rpsT – 30S ribosomal protein S20 in Rhizobium favelukesii

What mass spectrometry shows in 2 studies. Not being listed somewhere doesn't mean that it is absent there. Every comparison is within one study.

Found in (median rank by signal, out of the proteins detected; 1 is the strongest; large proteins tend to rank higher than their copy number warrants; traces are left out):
• cultured cells | no. 46 of 3300 (1 study)

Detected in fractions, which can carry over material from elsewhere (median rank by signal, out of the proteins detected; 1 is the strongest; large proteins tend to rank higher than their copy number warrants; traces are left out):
• cultured cells, cytosol | no. 150 of 1800 (1 study)
• cultured cells, culture medium | no. 280 of 1000 (1 study)